# Os01g0338600, Os01g0338600 protein in Oryza sativa

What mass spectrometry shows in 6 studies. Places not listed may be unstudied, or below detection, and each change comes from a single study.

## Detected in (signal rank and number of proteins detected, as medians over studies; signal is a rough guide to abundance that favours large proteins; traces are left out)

- leaf; #1200 of 7500 (5 studies, 690 to 4500)
- seedling; #1200 of 4200 (1 study)
- seed; #2300 of 6000 (1 study)

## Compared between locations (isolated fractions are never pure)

- Oryza sativa | seed vs leaf | 2.4× higher (n=3)